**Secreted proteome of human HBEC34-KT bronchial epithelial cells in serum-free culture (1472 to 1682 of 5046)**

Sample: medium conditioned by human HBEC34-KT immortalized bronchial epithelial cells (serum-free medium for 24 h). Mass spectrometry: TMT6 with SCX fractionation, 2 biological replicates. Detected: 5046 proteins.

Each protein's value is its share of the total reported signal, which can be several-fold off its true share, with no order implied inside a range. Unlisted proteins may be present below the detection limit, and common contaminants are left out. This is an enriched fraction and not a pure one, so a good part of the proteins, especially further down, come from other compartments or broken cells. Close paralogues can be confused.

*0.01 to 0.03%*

| gene name | protein name |
| --- | --- |
| AAAS | Aladin |
| ACOT9 | Acyl-coenzyme A thioesterase 9, mitochondrial |
| AGA | N(4)-(beta-N-acetylglucosaminyl)-L-asparaginase |
| AGO3 | Protein argonaute-3 |
| AHCTF1 | Protein ELYS |
| AIMP1 | Aminoacyl tRNA synthase complex-interacting multifunctional protein 1 |
| AK4 | Adenylate kinase 4, mitochondrial |
| AKAP9 | A-kinase anchor protein 9 |
| AKR1C3 | Aldo-keto reductase family 1 member C3 |
| ANG | Angiogenin |
| ANP32A | Acidic leucine-rich nuclear phosphoprotein 32 family member A |
| APMAP | Adipocyte plasma membrane-associated protein |
| APPL1 | DCC-interacting protein 13-alpha |
| ARPC3 | Actin-related protein 2/3 complex subunit 3 |
| ARPIN | Arpin |
| ATP1B3 | Sodium/potassium-transporting ATPase subunit beta-3 |
| ATP2B4 | Plasma membrane calcium-transporting ATPase 4 |
| ATP5F1C | ATP synthase F(1) complex subunit gamma, mitochondrial |
| ATP5IF1 | ATPase inhibitor, mitochondrial |
| B4GALT4 | Beta-1,4-galactosyltransferase 4 |
| BTF3L4 | Transcription factor BTF3 homolog 4 |
| BZW2 | eIF5-mimic protein 1 |
| CACNA2D1 | Voltage-dependent calcium channel subunit alpha-2/delta-1 |
| CAMK2D | Calcium/calmodulin-dependent protein kinase type II subunit delta |
| CARHSP1 | Calcium-regulated heat-stable protein 1 |
| CARM1 | Histone-arginine methyltransferase CARM1 |
| CASK | Peripheral plasma membrane protein CASK |
| CBX1 | Chromobox protein homolog 1 |
| CC2D1A | Coiled-coil and C2 domain-containing protein 1A |
| CCDC6 | Coiled-coil domain-containing protein 6 |
| CDC5L | Cell division cycle 5-like protein |
| CDK12 | Cyclin-dependent kinase 12 |
| CELSR2 | Cadherin EGF LAG seven-pass G-type receptor 2 |
| CENPF | Centromere protein F |
| CENPV | Centromere protein V |
| CHMP1A | Charged multivesicular body protein 1a |
| CLPB | Mitochondrial disaggregase |
| CLUH | Clustered mitochondria protein homolog |
| CMAS | N-acylneuraminate cytidylyltransferase |
| CMBL | Carboxymethylenebutenolidase homolog |
| CNBP | CCHC-type zinc finger nucleic acid binding protein |
| COMT | Catechol O-methyltransferase |
| COPS4 | COP9 signalosome complex subunit 4 |
| CRIP2 | Cysteine-rich protein 2 |
| CRKL | Crk-like protein |
| CTSF | Cathepsin F |
| DARS2 | Aspartate--tRNA ligase, mitochondrial |
| DBI | Acyl-CoA-binding protein |
| DCTN4 | Dynactin subunit 4 |
| DCXR | L-xylulose reductase |
| DDX23 | Probable ATP-dependent RNA helicase DDX23 |
| DFFA | DNA fragmentation factor subunit alpha |
| DHX16 | Pre-mRNA-splicing factor ATP-dependent RNA helicase DHX16 |
| DIS3 | Exosome complex exonuclease RRP44 |
| DNASE2 | Deoxyribonuclease-2-alpha |
| DOCK10 | Dedicator of cytokinesis protein 10 |
| DTYMK | Thymidylate kinase |
| DUT | Deoxyuridine 5'-triphosphate nucleotidohydrolase, mitochondrial |
| EFNA1 | Ephrin-A1 |
| EHD1 | EH domain-containing protein 1 |
| EIF1AX | Eukaryotic translation initiation factor 1A, X-chromosomal |
| EIF3D | Eukaryotic translation initiation factor 3 subunit D |
| EIF3G | Eukaryotic translation initiation factor 3 subunit G |
| EIF5A | Eukaryotic translation initiation factor 5A-1 |
| EIF6 | Eukaryotic translation initiation factor 6 |
| ELAVL4 | ELAV-like protein 4 |
| ELP1 | Elongator complex protein 1 |
| ENAH | Protein enabled homolog |
| ENOPH1 | Enolase-phosphatase E1 |
| EPB41L2 | Band 4.1-like protein 2 |
| EPHA4 | Ephrin type-A receptor 4 |
| EXOC1 | Exocyst complex component 1 |
| EXOC4 | Exocyst complex component 4 |
| FAM120A | Constitutive coactivator of PPAR-gamma-like protein 1 |
| FAM20B | Glycosaminoglycan xylosylkinase |
| FARSA | Phenylalanine--tRNA ligase alpha subunit |
| FBL | rRNA 2'-O-methyltransferase fibrillarin |
| FKBP15 | FK506-binding protein 15 |
| FMR1 | Fragile X messenger ribonucleoprotein 1 |
| FNBP1L | Formin-binding protein 1-like |
| GAPVD1 | GTPase-activating protein and VPS9 domain-containing protein 1 |
| GNA11 | Guanine nucleotide-binding protein subunit alpha-11 |
| GNL1 | Guanine nucleotide-binding protein-like 1 |
| GNL3 | Guanine nucleotide-binding protein-like 3 |
| HBS1L | HBS1-like protein |
| HINT1 | Adenosine 5'-monophosphoramidase HINT1 |
| HINT2 | Adenosine 5'-monophosphoramidase HINT2 |
| HSD17B10 | 3-hydroxyacyl-CoA dehydrogenase type-2 |
| IGF2BP1 | Insulin-like growth factor 2 mRNA-binding protein 1 |
| IGFBP6 | Insulin-like growth factor-binding protein 6 |
| IGSF3 | Immunoglobulin superfamily member 3 |
| KDM1A | Lysine-specific histone demethylase 1A |
| KIF2A | Kinesin-like protein KIF2A |
| KLC4 | Kinesin light chain 4 |
| KLK8 | Kallikrein-8 |
| KPNA6 | Importin subunit alpha-7 |
| LRBA | Lipopolysaccharide-responsive and beige-like anchor protein |
| LRP8 | Low-density lipoprotein receptor-related protein 8 |
| LSS | Lanosterol synthase |
| LUC7L3 | Luc7-like protein 3 |
| MAP2K2 | Dual specificity mitogen-activated protein kinase kinase 2 |
| MAP4K5 | Mitogen-activated protein kinase kinase kinase kinase 5 |
| MARCKS | Myristoylated alanine-rich C-kinase substrate |
| MBTPS1 | Membrane-bound transcription factor site-1 protease |
| METAP2 | Methionine aminopeptidase 2 |
| MTHFD1L | Monofunctional C1-tetrahydrofolate synthase, mitochondrial |
| MYCBP2 | E3 ubiquitin-protein ligase MYCBP2 |
| MYEF2 | Myelin expression factor 2 |
| NAGLU | Alpha-N-acetylglucosaminidase |
| NAPG | Gamma-soluble NSF attachment protein |
| NCAPG | Condensin complex subunit 3 |
| NECAP2 | Adaptin ear-binding coat-associated protein 2 |
| NEU1 | Sialidase-1 |
| NIT2 | Omega-amidase NIT2 |
| NLN | Neurolysin, mitochondrial |
| NOMO1 | BOS complex subunit NOMO1 |
| NOMO2 | BOS complex subunit NOMO2 |
| NPTX2 | Neuronal pentraxin-2 |
| NRP2 | Neuropilin-2 |
| NUF2 | Kinetochore protein Nuf2 |
| NUP205 | Nuclear pore complex protein Nup205 |
| OAT | Ornithine aminotransferase, mitochondrial |
| OGFR | Opioid growth factor receptor |
| PAFAH1B2 | Platelet-activating factor acetylhydrolase IB subunit alpha2 |
| PAPSS1 | Bifunctional 3'-phosphoadenosine 5'-phosphosulfate synthase 1 |
| PBDC1 | Protein PBDC1 |
| PCBP2 | Poly(rC)-binding protein 2 |
| PCDHGC3 | Protocadherin gamma-C3 |
| PCK2 | Phosphoenolpyruvate carboxykinase [GTP], mitochondrial |
| PCNP | PEST proteolytic signal-containing nuclear protein |
| PEA15 | Astrocytic phosphoprotein PEA-15 |
| PFN2 | Profilin-2 |
| PLBD2 | Putative phospholipase B-like 2 |
| PLEKHA5 | Pleckstrin homology domain-containing family A member 5 |
| PNPT1 | Polyribonucleotide nucleotidyltransferase 1, mitochondrial |
| POLR2B | DNA-directed RNA polymerase II subunit RPB2 |
| PPIE | Peptidyl-prolyl cis-trans isomerase E |
| PPP2R1B | Serine/threonine-protein phosphatase 2A 65 kDa regulatory subunit A beta isoform |
| PPP3R1 | Calcineurin subunit B type 1 |
| PREPL | Prolyl endopeptidase-like |
| PROM1 | Prominin-1 |
| PRPF40A | Pre-mRNA-processing factor 40 homolog A |
| PRRC1 | Protein PRRC1 |
| PSMD7 | 26S proteasome non-ATPase regulatory subunit 7 |
| PSME4 | Proteasome activator complex subunit 4 |
| PUS7 | Pseudouridylate synthase 7 homolog |
| QDPR | Dihydropteridine reductase |
| QNG1 | Queuosine 5'-phosphate N-glycosylase/hydrolase |
| RAB2B | Ras-related protein Rab-2B |
| RAB3GAP1 | Rab3 GTPase-activating protein catalytic subunit |
| RAB4B | Ras-related protein Rab-4B |
| RALA | Ras-related protein Ral-A |
| RAP1A | Ras-related protein Rap-1A |
| RNASE4 | Ribonuclease 4 |
| RPL11 | Large ribosomal subunit protein uL5 |
| RPL21 | Large ribosomal subunit protein eL21 |
| RPL22 | Large ribosomal subunit protein eL22 |
| RPL23A | Large ribosomal subunit protein uL23 |
| RPL34 | Large ribosomal subunit protein eL34 |
| RPL35A | Large ribosomal subunit protein eL33 |
| RPS12 | Small ribosomal subunit protein eS12 |
| RRP9 | U3 small nucleolar RNA-interacting protein 2 |
| RSF1 | Remodeling and spacing factor 1 |
| RSL1D1 | Ribosomal L1 domain-containing protein 1 |
| S100A13 | Protein S100-A13 |
| SAP18 | Histone deacetylase complex subunit SAP18 |
| SCRIB | Protein scribble homolog |
| SEC13 | Protein SEC13 homolog |
| SEC14L3 | SEC14-like protein 3 |
| SEC23B | Protein transport protein Sec23B |
| SFRP1 | Secreted frizzled-related protein 1 |
| SH3PXD2B | SH3 and PX domain-containing protein 2B |
| SIN3A | Paired amphipathic helix protein Sin3a |
| SMARCC1 | SWI/SNF complex subunit SMARCC1 |
| SNX12 | Sorting nexin-12 |
| SNX9 | Sorting nexin-9 |
| SOD1 | Superoxide dismutase [Cu-Zn] |
| SON | Protein SON |
| SPON1 | Spondin-1 |
| SRI | Sorcin |
| SRP14 | Signal recognition particle 14 kDa protein |
| SRSF2 | Serine/arginine-rich splicing factor 2 |
| SSBP1 | Single-stranded DNA-binding protein, mitochondrial |
| TACSTD2 | Tumor-associated calcium signal transducer 2 |
| TFIP11 | Tuftelin-interacting protein 11 |
| TIAL1 | Nucleolysin TIAR |
| TLE3 | Transducin-like enhancer protein 3 |
| TLL1 | Tolloid-like protein 1 |
| TMED3 | Transmembrane emp24 domain-containing protein 3 |
| TMED9 | Transmembrane emp24 domain-containing protein 9 |
| TMOD2 | Tropomodulin-2 |
| TP53BP1 | TP53-binding protein 1 |
| TSG101 | Tumor susceptibility gene 101 protein |
| TTC1 | Tetratricopeptide repeat protein 1 |
| TUBB4B | Tubulin beta-4B chain |
| TWF2 | Twinfilin-2 |
| TXLNG | Gamma-taxilin |
| U2AF2 | Splicing factor U2AF 65 kDa subunit |
| UBTF | Nucleolar transcription factor 1 |
| UMPS | Uridine 5'-monophosphate synthase |
| UQCRFS1P1 | Putative cytochrome b-c1 complex subunit Rieske-like protein 1 |
| USP39 | Ubiquitin carboxyl-terminal hydrolase 39 |
| VAC14 | Protein VAC14 homolog |
| VDAC3 | Non-selective voltage-gated ion channel VDAC3 |
| VLDLR | Very low-density lipoprotein receptor |
| WBP11 | WW domain-binding protein 11 |
| WDR12 | Ribosome biogenesis protein WDR12 |
| YBX3 | Y-box-binding protein 3 |
| YTHDC1 | YTH domain-containing protein 1 |
| ZC3H18 | Zinc finger CCCH domain-containing protein 18 |
| ZNF638 | Zinc finger protein 638 |